== Caenorhabditis elegans rpl-10L Large ribosomal subunit protein uL16 [Q09533] ==

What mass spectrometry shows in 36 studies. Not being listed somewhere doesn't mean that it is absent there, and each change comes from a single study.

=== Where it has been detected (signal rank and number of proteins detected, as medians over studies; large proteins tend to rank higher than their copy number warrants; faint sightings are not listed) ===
L4 larva [no. 46 of 3800 (2 studies, 8 to 83)]
whole organism [no. 47 of 3800 (7 studies, 25 to 260)]
whole animal [no. 77 of 4700 (4 studies, 20 to 240)]
gonad [no. 57 of 2500 (1 study)]
whole body [no. 80 of 4900 (10 studies, middle half 52 to 220)]
adult worm [no. 57 of 2100 (1 study)]
whole worm [no. 56 of 1400 (1 study)]
larva [no. 90 of 3300 (1 study)]
gravid adult [no. 95 of 3400 (1 study)]
embryo [no. 75 of 1900 (1 study)]
intestine [no. 80 of 2100 (1 study)]
young adult [no. 96 of 3000 (4 studies, 50 to 160)]
germline [no. 53 of 720 (1 study)]
dauer larva [no. 320 of 3100 (1 study)]

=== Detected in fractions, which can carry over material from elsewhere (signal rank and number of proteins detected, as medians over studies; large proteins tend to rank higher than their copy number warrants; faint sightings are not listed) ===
L4 larva, mitochondria [no. 3 of 5900 (1 study)]
whole animal, insoluble fraction [no. 30 of 3900 (1 study)]
whole animal, polysomes [no. 39 of 2900 (1 study)]
whole-animal lysate, insoluble fraction [no. 89 of 2700 (1 study)]
larva, soluble fraction [no. 54 of 790 (1 study)]
whole-animal lysate, soluble fraction [no. 150 of 4000 (1 study)]

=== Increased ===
L3 larvae (exiting dauer) vs dauer larvae [whole daf-2(e1370) mutant Caenorhabditis elegans larvae]: 5.9-fold (n=3)
added Hsp16.2 vs no added chaperone [insoluble fraction of lysate from non-synchronized hsp-17 deletion Caenorhabditis elegans heated at 37 °C]: 3.9-fold (n=4)

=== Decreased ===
adult day 10 vs adult day 1 [single whole adult Caenorhabditis elegans worms]: 3.4-fold (n=10)
adult day 5 vs adult day 1 [single whole adult Caenorhabditis elegans worms]: 3.4-fold (n=11)
day 6 vs day 0, wild type [insoluble protein aggregates from Caenorhabditis elegans]: 1.9-fold (n=3)
day 5 vs day 1 of adulthood, wild type [whole adult C. elegans worms]: 3.3-fold (n=4)
day 15 vs day 1 of adulthood, wild type [whole adult C. elegans worms]: 5.2-fold (n=4)
tif-1A RNAi vs control RNAi at adult day 12 [whole adult Caenorhabditis elegans worms fed E. coli HT115]: 2-fold (n=5)
adult day 12 vs adult day 2, both control RNAi [whole adult Caenorhabditis elegans worms fed E. coli HT115]: 1.6-fold (n=5)

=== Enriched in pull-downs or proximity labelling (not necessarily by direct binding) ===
TurboID::PRG-1 pull-down vs TurboID::PIE-1 3'UTR control [TurboID proximity-labelling pull-downs from adult Caenorhabditis elegans]: 2.4-fold (n=3)

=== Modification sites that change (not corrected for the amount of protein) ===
K13 ubiquitination (diGly remnant on lysine) (Q09533): rpn-6 RNAi vs empty-vector RNAi [whole day-5 adult Caenorhabditis elegans worms]: 3.5-fold higher (n=3)